# Escherichia coli Putative sulfur carrier protein TsuB (tsuB)

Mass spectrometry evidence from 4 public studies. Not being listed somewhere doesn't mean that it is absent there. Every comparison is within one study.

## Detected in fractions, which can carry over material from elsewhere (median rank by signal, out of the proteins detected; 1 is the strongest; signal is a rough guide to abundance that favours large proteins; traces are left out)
- cultured cells, soluble fraction [#500 of 2100 (1 study)]

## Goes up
- Escherichia coli MG1655 cells grown in LB; dnaKJ and lon deletion vs wild type: 4.7-fold (n=2)
- Escherichia coli BW25113 cultures; CP4-57 prophage deletion vs wild type, mid-log in LB: 2-fold (n=3)
- Escherichia coli BW25113 cultures; ssrA deletion vs wild type, mid-log in LB: 1.8-fold (n=3)
- Escherichia coli MG1655 cultures; ssrA deletion vs wild type, mid-log in LB: 1.6-fold (n=3)
- Escherichia coli K-12 MG1655 cells grown in MOPS glucose minimal medium; fur deletion vs wild type, aerobic growth: 1.8-fold (n=3)
- Escherichia coli K-12 MG1655 cells grown in MOPS glucose minimal medium; fur ryhB double deletion vs wild type, aerobic growth: 2.4-fold (n=3)
- Escherichia coli K-12 MG1655 cells grown in MOPS glucose minimal medium; aerobic vs anaerobic growth, wild type: 55-fold (n=3)